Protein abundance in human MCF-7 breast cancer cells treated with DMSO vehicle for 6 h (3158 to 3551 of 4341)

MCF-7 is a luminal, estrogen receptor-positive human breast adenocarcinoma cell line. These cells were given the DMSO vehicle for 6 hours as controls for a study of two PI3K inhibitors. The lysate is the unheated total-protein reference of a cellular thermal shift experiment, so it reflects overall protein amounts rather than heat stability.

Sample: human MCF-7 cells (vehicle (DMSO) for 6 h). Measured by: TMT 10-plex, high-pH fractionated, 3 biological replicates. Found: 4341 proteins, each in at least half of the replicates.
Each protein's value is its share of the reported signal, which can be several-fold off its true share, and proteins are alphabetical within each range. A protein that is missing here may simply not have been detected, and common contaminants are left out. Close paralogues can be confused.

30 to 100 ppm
  ABRACL (Costars family protein ABRACL) [Q9P1F3]
  ANAPC2 (Anaphase-promoting complex subunit 2) [Q9UJX6]
  ANXA9 (Annexin A9) [O76027]
  APPL2 (DCC-interacting protein 13-beta) [Q8NEU8]
  CHID1 (Chitinase domain-containing protein 1) [Q9BWS9]
  CHMP7 (Charged multivesicular body protein 7) [Q8WUX9]
  DDX19B (ATP-dependent RNA helicase DDX19B) [Q9UMR2]
  DHX38 (Pre-mRNA-splicing factor ATP-dependent RNA helicase PRP16) [Q92620]
  DLGAP4 (Disks large-associated protein 4) [Q9Y2H0]
  DNAJC25 (DnaJ homolog subfamily C member 25) [Q9H1X3]
  FHL2 (Four and a half LIM domains protein 2) [Q14192]
  FNBP1L (Formin-binding protein 1-like) [Q5T0N5]
  FXN (Frataxin, mitochondrial) [Q16595]
  GALNT7 (N-acetylgalactosaminyltransferase 7) [Q86SF2]
  GPR107 (Protein GPR107) [Q5VW38]
  GTF3C1 (General transcription factor 3C polypeptide 1) [Q12789]
  HAUS1 (HAUS augmin-like complex subunit 1) [Q96CS2]
  HTRA2 (Serine protease HTRA2, mitochondrial) [O43464]
  IQGAP3 (Ras GTPase-activating-like protein IQGAP3) [Q86VI3]
  JMJD6 (Bifunctional arginine demethylase and lysyl-hydroxylase JMJD6) [Q6NYC1]
  KDM5C (Lysine-specific demethylase 5C) [P41229]
  KIF15 (Kinesin-like protein KIF15) [Q9NS87]
  LIMD1 (LIM domain-containing protein 1) [Q9UGP4]
  MAGT1 (Dolichyl-diphosphooligosaccharide--protein glycosyltransferase subunit MAGT1) [Q9H0U3]
  MRPL14 (Large ribosomal subunit protein uL14m) [Q6P1L8]
  MRPL54 (Large ribosomal subunit protein mL54) [Q6P161]
  MRPL57 (Large ribosomal subunit protein mL63) [Q9BQC6]
  MRPL9 (Large ribosomal subunit protein bL9m) [Q9BYD2]
  MRPS2 (Small ribosomal subunit protein uS2m) [Q9Y399]
  NDRG1 (Protein NDRG1) [Q92597]
  NECAP2 (Adaptin ear-binding coat-associated protein 2) [Q9NVZ3]
  NOC3L (Nucleolar complex protein 3 homolog) [Q8WTT2]
  PARP14 (Protein mono-ADP-ribosyltransferase PARP14) [Q460N5]
  PCBD1 (Pterin-4-alpha-carbinolamine dehydratase) [P61457]
  PDE6D (Retinal rod rhodopsin-sensitive cGMP 3',5'-cyclic phosphodiesterase subunit delta) [O43924]
  PIR (Pirin) [O00625]
  PLEKHF2 (Pleckstrin homology domain-containing family F member 2) [Q9H8W4]
  PNKP (Bifunctional polynucleotide phosphatase/kinase) [Q96T60]
  POM121 (Nuclear envelope pore membrane protein POM 121) [Q96HA1]
  PPP6R1 (Serine/threonine-protein phosphatase 6 regulatory subunit 1) [Q9UPN7]
  PYCR1 (Pyrroline-5-carboxylate reductase 1, mitochondrial) [P32322]
  REL (Proto-oncogene c-Rel) [Q04864]
  REXO4 (RNA exonuclease 4) [Q9GZR2]
  RNASET2 (Ribonuclease T2) [O00584]
  S100A6 (Protein S100-A6) [P06703]
  SCO2 (Protein SCO2 homolog, mitochondrial) [O43819]
  SIKE1 (Suppressor of IKBKE 1) [Q9BRV8]
  SRC (Proto-oncogene tyrosine-protein kinase Src) [P12931]
  STXBP4 (Syntaxin-binding protein 4) [Q6ZWJ1]
  SUMO4 (Small ubiquitin-related modifier 4) [Q6EEV6]
  TAOK3 (Serine/threonine-protein kinase TAO3) [Q9H2K8]
  TFAP2C (Transcription factor AP-2 gamma) [Q92754]
  TTC19 (Tetratricopeptide repeat protein 19, mitochondrial) [Q6DKK2]
  VPS13C (Intermembrane lipid transfer protein VPS13C) [Q709C8]
  WDR82 (WD repeat-containing protein 82) [Q6UXN9]

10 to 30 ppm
  AAAS (Aladin) [Q9NRG9]
  AATF (Protein AATF) [Q9NY61]
  ABHD10 (Palmitoyl-protein thioesterase ABHD10, mitochondrial) [Q9NUJ1]
  ABRAXAS1 (BRCA1-A complex subunit Abraxas 1) [Q6UWZ7]
  ACADS (Short-chain specific acyl-CoA dehydrogenase, mitochondrial) [P16219]
  ACADSB (Short/branched chain specific acyl-CoA dehydrogenase, mitochondrial) [P45954]
  ACKR3 (Atypical chemokine receptor 3) [P25106]
  ACYP1 (Acylphosphatase-1) [P07311]
  ADAM15 (Disintegrin and metalloproteinase domain-containing protein 15) [Q13444]
  ADGRG6 (Adhesion G-protein coupled receptor G6) [Q86SQ4]
  ADO (2-aminoethanethiol dioxygenase) [Q96SZ5]
  AFDN (Afadin) [P55196]
  AFTPH (Aftiphilin) [Q6ULP2]
  AK6 (Adenylate kinase isoenzyme 6) [Q9Y3D8]
  ALCAM (CD166 antigen) [Q13740]
  ANAPC5 (Anaphase-promoting complex subunit 5) [Q9UJX4]
  ANKMY2 (Ankyrin repeat and MYND domain-containing protein 2) [Q8IV38]
  ANKZF1 (tRNA endonuclease ANKZF1) [Q9H8Y5]
  ANO6 (Anoctamin-6) [Q4KMQ2]
  AP2S1 (AP-2 complex subunit sigma) [P53680]
  AP4E1 (AP-4 complex subunit epsilon-1) [Q9UPM8]
  APOD (Apolipoprotein D) [P05090]
  ARFGAP3 (ADP-ribosylation factor GTPase-activating protein 3) [Q9NP61]
  ARFIP2 (Arfaptin-2) [P53365]
  ARHGAP35 (Rho GTPase-activating protein 35) [Q9NRY4]
  ARID4A (AT-rich interactive domain-containing protein 4A) [P29374]
  ARL1 (ADP-ribosylation factor-like protein 1) [P40616]
  ARL6IP5 (PRA1 family protein 3) [O75915]
  ARMC1 (Armadillo repeat-containing protein 1) [Q9NVT9]
  ARMC8 (Armadillo repeat-containing protein 8) [Q8IUR7]
  ASAP1 (Arf-GAP with SH3 domain, ANK repeat and PH domain-containing protein 1) [Q9ULH1]
  ASPH (Aspartyl/asparaginyl beta-hydroxylase) [Q12797]
  ATG5 (Autophagy protein 5) [Q9H1Y0]
  ATL2 (Atlastin-2) [Q8NHH9]
  ATP11C (Phospholipid-transporting ATPase IG) [Q8NB49]
  ATP6V0A2 (V-type proton ATPase 116 kDa subunit a 2) [Q9Y487]
  BACC1 (BPTF-associated chromatin complex component 1) [Q8IXM2]
  BANP (Protein BANP) [Q8N9N5]
  BAZ1A (Bromodomain adjacent to zinc finger domain protein 1A) [Q9NRL2]
  BCL2L13 (Bcl-2-like protein 13) [Q9BXK5]
  BDH1 (D-beta-hydroxybutyrate dehydrogenase, mitochondrial) [Q02338]
  BDH2 (Dehydrogenase/reductase SDR family member 6) [Q9BUT1]
  BID (BH3-interacting domain death agonist) [P55957]
  BLMH (Bleomycin hydrolase) [Q13867]
  BLOC1S1 (Biogenesis of lysosome-related organelles complex 1 subunit 1) [P78537]
  BOLA3 (BolA-like protein 3) [Q53S33]
  BPNT2 (Golgi-resident adenosine 3',5'-bisphosphate 3'-phosphatase) [Q9NX62]
  C18orf32 (UPF0729 protein C18orf32) [Q8TCD1]
  C8orf33 (UPF0488 protein C8orf33) [Q9H7E9]
  CAAP1 (Caspase activity and apoptosis inhibitor 1) [Q9H8G2]
  CACUL1 (CDK2-associated and cullin domain-containing protein 1) [Q86Y37]
  CASP8 (Caspase-8) [Q14790]
  CBR3 (Carbonyl reductase [NADPH] 3) [O75828]
  CBX8 (Chromobox protein homolog 8) [Q9HC52]
  CC2D1B (Coiled-coil and C2 domain-containing protein 1B) [Q5T0F9]
  CCDC97 (Coiled-coil domain-containing protein 97) [Q96F63]
  CCND3 (G1/S-specific cyclin-D3) [P30281]
  CCNH (Cyclin-H) [P51946]
  CCNT1 (Cyclin-T1) [O60563]
  CD151 (CD151 antigen) [P48509]
  CDC27 (Cell division cycle protein 27 homolog) [P30260]
  CDC42EP4 (Cdc42 effector protein 4) [Q9H3Q1]
  CDK13 (Cyclin-dependent kinase 13) [Q14004]
  CEP131 (Centrosomal protein of 131 kDa) [Q9UPN4]
  CEP55 (Centrosomal protein of 55 kDa) [Q53EZ4]
  CHCHD1 (Small ribosomal subunit protein mS37) [Q96BP2]
  CHP1 (Calcineurin B homologous protein 1) [Q99653]
  CHRAC1 (Chromatin accessibility complex protein 1) [Q9NRG0]
  CIAO2B (Cytosolic iron-sulfur assembly component 2B) [Q9Y3D0]
  CIAO3 (Cytosolic iron-sulfur assembly component 3) [Q9H6Q4]
  CIZ1 (Cip1-interacting zinc finger protein) [Q9ULV3]
  CMC1 (COX assembly mitochondrial protein homolog) [Q7Z7K0]
  CNOT11 (CCR4-NOT transcription complex subunit 11) [Q9UKZ1]
  CNOT8 (CCR4-NOT transcription complex subunit 8) [Q9UFF9]
  COG1 (Conserved oligomeric Golgi complex subunit 1) [Q8WTW3]
  COG2 (Conserved oligomeric Golgi complex subunit 2) [Q14746]
  COL18A1 (Collagen alpha-1(XVIII) chain) [P39060]
  COMMD2 (COMM domain-containing protein 2) [Q86X83]
  COMMD3 (COMM domain-containing protein 3) [Q9UBI1]
  COMMD4 (COMM domain-containing protein 4) [Q9H0A8]
  CPSF4 (Cleavage and polyadenylation specificity factor subunit 4) [O95639]
  CREBBP (CREB-binding protein) [Q92793]
  CST3 (Cystatin-C) [P01034]
  CTNNBIP1 (Beta-catenin-interacting protein 1) [Q9NSA3]
  CTU2 (Cytoplasmic tRNA 2-thiolation protein 2) [Q2VPK5]
  CWF19L1 (CWF19-like protein 1) [Q69YN2]
  DAXX (Death domain-associated protein 6) [Q9UER7]
  DCTN4 (Dynactin subunit 4) [Q9UJW0]
  DCTN5 (Dynactin subunit 5) [Q9BTE1]
  DDX55 (ATP-dependent RNA helicase DDX55) [Q8NHQ9]
  DHRS7 (Dehydrogenase/reductase SDR family member 7) [Q9Y394]
  DHX40 (Probable ATP-dependent RNA helicase DHX40) [Q8IX18]
  DICER1 (Endoribonuclease Dicer) [Q9UPY3]
  DMAP1 (DNA methyltransferase 1-associated protein 1) [Q9NPF5]
  DNAAF10 (Dynein axonemal assembly factor 10) [Q96MX6]
  DNAJB12 (DnaJ homolog subfamily B member 12) [Q9NXW2]
  DNAJC10 (DnaJ homolog subfamily C member 10) [Q8IXB1]
  DNAJC12 (DnaJ homolog subfamily C member 12) [Q9UKB3]
  DNMBP (Dynamin-binding protein) [Q6XZF7]
  DPH1 (2-(3-amino-3-carboxypropyl)histidine synthase subunit 1) [Q9BZG8]
  DPH5 (Diphthine methyl ester synthase) [Q9H2P9]
  DYRK1A (Dual specificity tyrosine-phosphorylation-regulated kinase 1A) [Q13627]
  EAF1 (ELL-associated factor 1) [Q96JC9]
  EED (Polycomb protein EED) [O75530]
  EHBP1L1 (EH domain-binding protein 1-like protein 1) [Q8N3D4]
  ELF1 (ETS-related transcription factor Elf-1) [P32519]
  EMG1 (Ribosomal RNA small subunit methyltransferase NEP1) [Q92979]
  EML3 (Echinoderm microtubule-associated protein-like 3) [Q32P44]
  EPHA2 (Ephrin type-A receptor 2) [P29317]
  EPM2AIP1 (EPM2A-interacting protein 1) [Q7L775]
  EPS8L1 (Epidermal growth factor receptor kinase substrate 8-like protein 1) [Q8TE68]
  ERBB2 (Receptor tyrosine-protein kinase erbB-2) [P04626]
  ERBB3 (Receptor tyrosine-protein kinase erbB-3) [P21860]
  ERCC2 (General transcription and DNA repair factor IIH helicase subunit XPD) [P18074]
  EXOSC3 (Exosome complex component RRP40) [Q9NQT5]
  EXOSC4 (Exosome complex component RRP41) [Q9NPD3]
  EZH2 (Histone-lysine N-methyltransferase EZH2) [Q15910]
  FAM76B (Protein FAM76B) [Q5HYJ3]
  FHIP2A (FHF complex subunit HOOK interacting protein 2A) [Q5W0V3]
  FIBP (Acidic fibroblast growth factor intracellular-binding protein) [O43427]
  FN3KRP (Ketosamine-3-kinase) [Q9HA64]
  FUCA2 (Plasma alpha-L-fucosidase) [Q9BTY2]
  GATA3 (Trans-acting T-cell-specific transcription factor GATA-3) [P23771]
  GATB (Glutamyl-tRNA(Gln) amidotransferase subunit B, mitochondrial) [O75879]
  GBE1 (1,4-alpha-glucan-branching enzyme) [Q04446]
  GDAP1 (Ganglioside-induced differentiation-associated protein 1) [Q8TB36]
  GGA3 (ADP-ribosylation factor-binding protein GGA3) [Q9NZ52]
  GINS4 (DNA replication complex GINS protein SLD5) [Q9BRT9]
  GNAQ (Guanine nucleotide-binding protein G(q) subunit alpha) [P50148]
  GOLGA7 (Golgin subfamily A member 7) [Q7Z5G4]
  GSK3A (Glycogen synthase kinase-3 alpha) [P49840]
  GSTT1 (Glutathione S-transferase theta-1) [P30711]
  GTF2B (Transcription initiation factor IIB) [Q00403]
  HERC4 (Probable E3 ubiquitin-protein ligase HERC4) [Q5GLZ8]
  HIF1AN (Hypoxia-inducible factor 1-alpha inhibitor) [Q9NWT6]
  HMG20A (High mobility group protein 20A) [Q9NP66]
  HSCB (Iron-sulfur cluster co-chaperone protein HscB) [Q8IWL3]
  HSF1 (Heat shock factor protein 1) [Q00613]
  INTS2 (Integrator complex subunit 2) [Q9H0H0]
  IRAK4 (Interleukin-1 receptor-associated kinase 4) [Q9NWZ3]
  ISG20L2 (Interferon-stimulated 20 kDa exonuclease-like 2) [Q9H9L3]
  ITGA6 (Integrin alpha-6) [P23229]
  KIAA0513 (Uncharacterized protein KIAA0513) [O60268]
  KIAA1143 (Uncharacterized protein KIAA1143) [Q96AT1]
  KIF3A (Kinesin-like protein KIF3A) [Q9Y496]
  L1CAM (Neural cell adhesion molecule L1) [P32004]
  LCP1 (Plastin-2) [P13796]
  LDAF1 (Lipid droplet assembly factor 1) [Q96B96]
  LIMS1 (LIM and senescent cell antigen-like-containing domain protein 1) [P48059]
  LMCD1 (LIM and cysteine-rich domains protein 1) [Q9NZU5]
  LPIN3 (Phosphatidate phosphatase LPIN3) [Q9BQK8]
  LSM1 (U6 snRNA-associated Sm-like protein LSm1) [O15116]
  LYAR (Cell growth-regulating nucleolar protein) [Q9NX58]
  MAGED1 (Melanoma-associated antigen D1) [Q9Y5V3]
  MAP3K20 (Mitogen-activated protein kinase kinase kinase 20) [Q9NYL2]
  MAP4K4 (Mitogen-activated protein kinase kinase kinase kinase 4) [O95819]
  MARK3 (MAP/microtubule affinity-regulating kinase 3) [P27448]
  MDP1 (Magnesium-dependent phosphatase 1) [Q86V88]
  MEAK7 (MTOR-associated protein MEAK7) [Q6P9B6]
  MED1 (Mediator of RNA polymerase II transcription subunit 1) [Q15648]
  METTL1 (tRNA (guanine-N(7)-)-methyltransferase) [Q9UBP6]
  METTL26 (Methyltransferase-like 26) [Q96S19]
  MFF (Mitochondrial fission factor) [Q9GZY8]
  MLPH (Melanophilin) [Q9BV36]
  MLYCD (Malonyl-CoA decarboxylase, mitochondrial) [O95822]
  MMTAG2 (Multiple myeloma tumor-associated protein 2) [Q9BU76]
  MNAT1 (CDK-activating kinase assembly factor MAT1) [P51948]
  MPRIP (Myosin phosphatase Rho-interacting protein) [Q6WCQ1]
  MRM3 (rRNA methyltransferase 3, mitochondrial) [Q9HC36]
  MRPL30 (Large ribosomal subunit protein uL30m) [Q8TCC3]
  MRPL38 (Large ribosomal subunit protein mL38) [Q96DV4]
  MRPL42 (Large ribosomal subunit protein mL42) [Q9Y6G3]
  MRPL48 (Large ribosomal subunit protein mL48) [Q96GC5]
  MRPS11 (Small ribosomal subunit protein uS11m) [P82912]
  MRPS12 (Small ribosomal subunit protein uS12m) [O15235]
  MRPS18B (Small ribosomal subunit protein mS40) [Q9Y676]
  MRRF (Ribosome-recycling factor, mitochondrial) [Q96E11]
  MSTO1 (Protein misato homolog 1) [Q9BUK6]
  NAA35 (N-alpha-acetyltransferase 35, NatC auxiliary subunit) [Q5VZE5]
  NAE1 (NEDD8-activating enzyme E1 regulatory subunit) [Q13564]
  NAGA (Alpha-N-acetylgalactosaminidase) [P17050]
  NDC80 (Kinetochore protein NDC80 homolog) [O14777]
  NDUFA13 (NADH dehydrogenase [ubiquinone] 1 alpha subcomplex subunit 13) [Q9P0J0]
  NDUFAF4 (NADH dehydrogenase [ubiquinone] 1 alpha subcomplex assembly factor 4) [Q9P032]
  NDUFB9 (NADH dehydrogenase [ubiquinone] 1 beta subcomplex subunit 9) [Q9Y6M9]
  NECAP1 (Adaptin ear-binding coat-associated protein 1) [Q8NC96]
  NEDD1 (Protein NEDD1) [Q8NHV4]
  NEMF (Ribosome quality control complex subunit NEMF) [O60524]
  NEU1 (Sialidase-1) [Q99519]
  NFATC2IP (NFATC2-interacting protein) [Q8NCF5]
  NFYC (Nuclear transcription factor Y subunit gamma) [Q13952]
  NHSL3 (NHS-like protein 3) [Q9P206]
  NKAP (NF-kappa-B-activating protein) [Q8N5F7]
  NOL10 (Nucleolar protein 10) [Q9BSC4]
  NOTCH2 (Neurogenic locus notch homolog protein 2) [Q04721]
  NPTN (Neuroplastin) [Q9Y639]
  NQO2 (Ribosyldihydronicotinamide dehydrogenase [quinone]) [P16083]
  NRF1 (Nuclear respiratory factor 1) [Q16656]
  NSMCE2 (E3 SUMO-protein ligase NSE2) [Q96MF7]
  NTAN1 (Protein N-terminal asparagine amidohydrolase) [Q96AB6]
  NUDT16L1 (Tudor-interacting repair regulator protein) [Q9BRJ7]
  NUDT2 (Bis(5'-nucleosyl)-tetraphosphatase [asymmetrical]) [P50583]
  NUP37 (Nucleoporin Nup37) [Q8NFH4]
  OCRL (Inositol polyphosphate 5-phosphatase OCRL) [Q01968]
  OSTF1 (Osteoclast-stimulating factor 1) [Q92882]
  P3H1 (Prolyl 3-hydroxylase 1) [Q32P28]
  PAXBP1 (PAX3- and PAX7-binding protein 1) [Q9Y5B6]
  PDXP (Chronophin) [Q96GD0]
  PFKFB2 (6-phosphofructo-2-kinase/fructose-2,6-bisphosphatase 2) [O60825]
  PGM2L1 (Glucose 1,6-bisphosphate synthase) [Q6PCE3]
  PGRMC2 (Membrane-associated progesterone receptor component 2) [O15173]
  PHKG2 (Phosphorylase b kinase gamma catalytic chain, liver/testis isoform) [P15735]
  PNMA1 (Paraneoplastic antigen Ma1) [Q8ND90]
  PODXL (Podocalyxin) [O00592]
  POGZ (Pogo transposable element with ZNF domain) [Q7Z3K3]
  POLR2L (DNA-directed RNA polymerases I, II, and III subunit RPABC5) [P62875]
  POLR3E (DNA-directed RNA polymerase III subunit RPC5) [Q9NVU0]
  PPCDC (Phosphopantothenoylcysteine decarboxylase) [Q96CD2]
  PPM1E (Protein phosphatase 1E) [Q8WY54]
  PPP1CC (Serine/threonine-protein phosphatase PP1-gamma catalytic subunit) [P36873]
  PPP1R12C (Protein phosphatase 1 regulatory subunit 12C) [Q9BZL4]
  PRIM1 (DNA primase small subunit) [P49642]
  PRKAR2B (cAMP-dependent protein kinase type II-beta regulatory subunit) [P31323]
  PRPF39 (Pre-mRNA-processing factor 39) [Q86UA1]
  PRPSAP1 (Phosphoribosyl pyrophosphate synthase-associated protein 1) [Q14558]
  PTPN12 (Tyrosine-protein phosphatase non-receptor type 12) [Q05209]
  PTPN6 (Tyrosine-protein phosphatase non-receptor type 6) [P29350]
  PYGO2 (Pygopus homolog 2) [Q9BRQ0]
  QRICH1 (Transcriptional regulator QRICH1) [Q2TAL8]
  R3HDM1 (R3H domain-containing protein 1) [Q15032]
  RAB27B (Ras-related protein Rab-27B) [O00194]
  RAB5B (Ras-related protein Rab-5B) [P61020]
  RABGEF1 (Rab5 GDP/GTP exchange factor) [Q9UJ41]
  RAD18 (E3 ubiquitin-protein ligase RAD18) [Q9NS91]
  RANBP6 (Ran-binding protein 6) [O60518]
  RANBP9 (Ran-binding protein 9) [Q96S59]
  RAP1A (Ras-related protein Rap-1A) [P62834]
  RBCK1 (RanBP-type and C3HC4-type zinc finger-containing protein 1) [Q9BYM8]
  RBM26 (RNA-binding protein 26) [Q5T8P6]
  RBMXL1 (RNA binding motif protein, X-linked-like-1) [Q96E39]
  REPS1 (RalBP1-associated Eps domain-containing protein 1) [Q96D71]
  RHOB (Rho-related GTP-binding protein RhoB) [P62745]
  RHOF (Rho-related GTP-binding protein RhoF) [Q9HBH0]
  RNF123 (E3 ubiquitin-protein ligase RNF123) [Q5XPI4]
  RNF14 (E3 ubiquitin-protein ligase RNF14) [Q9UBS8]
  RPL26L1 (Ribosomal protein uL24-like) [Q9UNX3]
  RPP25 (Ribonuclease P protein subunit p25) [Q9BUL9]
  RPP30 (Ribonuclease P protein subunit p30) [P78346]
  RPRD1A (Regulation of nuclear pre-mRNA domain-containing protein 1A) [Q96P16]
  RPS27 (Small ribosomal subunit protein eS27) [P42677]
  RRAGB (Ras-related GTP-binding protein B) [Q5VZM2]
  RTN3 (Reticulon-3) [O95197]
  RYBP (RING1 and YY1-binding protein) [Q8N488]
  S100A16 (Protein S100-A16) [Q96FQ6]
  SDHAF4 (Succinate dehydrogenase assembly factor 4, mitochondrial) [Q5VUM1]
  SEC61A1 (Protein transport protein Sec61 subunit alpha isoform 1) [P61619]
  SEPHS2 (Selenide, water dikinase 2) [Q99611]
  SIAE (Sialate O-acetylesterase) [Q9HAT2]
  SIL1 (Nucleotide exchange factor SIL1) [Q9H173]
  SKIC3 (Superkiller complex protein 3) [Q6PGP7]
  SLC19A1 (Reduced folate transporter) [P41440]
  SLC25A25 (Mitochondrial adenyl nucleotide antiporter SLC25A25) [Q6KCM7]
  SLC29A1 (Equilibrative nucleoside transporter 1) [Q99808]
  SLC35A4 (SLC35A4 upstream open reading frame protein) [L0R6Q1]
  SLC38A2 (Sodium-coupled neutral amino acid symporter 2) [Q96QD8]
  SLC9A1 (Sodium/hydrogen exchanger 1) [P19634]
  SLC9A7 (Sodium/hydrogen exchanger 7) [Q96T83]
  SMAD3 (Mothers against decapentaplegic homolog 3) [P84022]
  SMG1 (Serine/threonine-protein kinase SMG1) [Q96Q15]
  SMYD5 (Protein-lysine N-trimethyltransferase SMYD5) [Q6GMV2]
  SNX7 (Sorting nexin-7) [Q9UNH6]
  SP1 (Transcription factor Sp1) [P08047]
  SPCS3 (Signal peptidase complex subunit 3) [P61009]
  SRR (Serine racemase) [Q9GZT4]
  SSR1 (Translocon-associated protein subunit alpha) [P43307]
  STBD1 (Starch-binding domain-containing protein 1) [O95210]
  STK3 (Serine/threonine-protein kinase 3) [Q13188]
  STT3A (Dolichyl-diphosphooligosaccharide--protein glycosyltransferase subunit STT3A) [P46977]
  STX4 (Syntaxin-4) [Q12846]
  STX5 (Syntaxin-5) [Q13190]
  STX8 (Syntaxin-8) [Q9UNK0]
  SUGP1 (SURP and G-patch domain-containing protein 1) [Q8IWZ8]
  SUGP2 (SURP and G-patch domain-containing protein 2) [Q8IX01]
  TAB1 (TGF-beta-activated kinase 1 and MAP3K7-binding protein 1) [Q15750]
  TBC1D13 (TBC1 domain family member 13) [Q9NVG8]
  TBC1D2B (TBC1 domain family member 2B) [Q9UPU7]
  TCEAL1 (Transcription elongation factor A protein-like 1) [Q15170]
  TDRD7 (Tudor domain-containing protein 7) [Q8NHU6]
  TIMM23 (Mitochondrial import inner membrane translocase subunit Tim23) [O14925]
  TLE1 (Transducin-like enhancer protein 1) [Q04724]
  TM9SF2 (Transmembrane 9 superfamily member 2) [Q99805]
  TMCO1 (Calcium load-activated calcium channel) [Q9UM00]
  TMEM33 (Transmembrane protein 33) [P57088]
  TMEM43 (Transmembrane protein 43) [Q9BTV4]
  TOR1B (Torsin-1B) [O14657]
  TRAPPC10 (Trafficking protein particle complex subunit 10) [P48553]
  TRIM21 (E3 ubiquitin-protein ligase TRIM21) [P19474]
  TRIM37 (E3 ubiquitin-protein ligase TRIM37) [O94972]
  TRIP10 (Cdc42-interacting protein 4) [Q15642]
  TRRAP (Transformation/transcription domain-associated protein) [Q9Y4A5]
  TRUB1 (Pseudouridylate synthase TRUB1) [Q8WWH5]
  TSC22D1 (TSC22 domain family protein 1) [Q15714]
  TSPAN13 (Tetraspanin-13) [O95857]
  TSPAN15 (Tetraspanin-15) [O95858]
  TTC5 (Tetratricopeptide repeat protein 5) [Q8N0Z6]
  TTK (Dual specificity protein kinase TTK) [P33981]
  UAP1 (UDP-N-acetylhexosamine pyrophosphorylase) [Q16222]
  UBL5 (Ubiquitin-like protein 5) [Q9BZL1]
  UBL7 (Ubiquitin-like protein 7) [Q96S82]
  UBR3 (E3 ubiquitin-protein ligase UBR3) [Q6ZT12]
  UEVLD (Ubiquitin-conjugating enzyme E2 variant 3) [Q8IX04]
  UNC119B (Protein unc-119 homolog B) [A6NIH7]
  UNK (RING finger protein unkempt homolog) [Q9C0B0]
  UQCC2 (Ubiquinol-cytochrome c reductase complex assembly factor 2) [Q9BRT2]
  USF2 (Upstream stimulatory factor 2) [Q15853]
  USP13 (Ubiquitin carboxyl-terminal hydrolase 13) [Q92995]
  USP4 (Ubiquitin carboxyl-terminal hydrolase 4) [Q13107]
  VCPIP1 (Deubiquitinating protein VCPIP1) [Q96JH7]
  VKORC1 (Vitamin K epoxide reductase complex subunit 1) [Q9BQB6]
  VPS50 (Syndetin) [Q96JG6]
  VPS52 (Vacuolar protein sorting-associated protein 52 homolog) [Q8N1B4]
  VTI1B (Vesicle transport through interaction with t-SNAREs homolog 1B) [Q9UEU0]
  WASHC4 (WASH complex subunit 4) [Q2M389]
  WDFY1 (WD repeat and FYVE domain-containing protein 1) [Q8IWB7]
  WDR73 (Integrator complex assembly factor WDR73) [Q6P4I2]
  WDR74 (WD repeat-containing protein 74) [Q6RFH5]
  WIZ (Protein Wiz) [O95785]
  WWOX (WW domain-containing oxidoreductase) [Q9NZC7]
  XAB2 (Pre-mRNA-splicing factor SYF1) [Q9HCS7]
  YJU2 (Splicing factor YJU2) [Q9BW85]
  ZC3H13 (Zinc finger CCCH domain-containing protein 13) [Q5T200]
  ZC3H7A (Zinc finger CCCH domain-containing protein 7A) [Q8IWR0]
  ZDHHC20 (Palmitoyltransferase ZDHHC20) [Q5W0Z9]
  ZFYVE21 (Zinc finger FYVE domain-containing protein 21) [Q9BQ24]
  ZMYM1 (Zinc finger MYM-type protein 1) [Q5SVZ6]
  ZNF593 (Zinc finger protein 593) [O00488]
  ZNF622 (Cytoplasmic 60S subunit biogenesis factor ZNF622) [Q969S3]
  ZNG1F (Zinc-regulated GTPase metalloprotein activator 1F) [Q4V339]
  ZW10 (Centromere/kinetochore protein zw10 homolog) [O43264]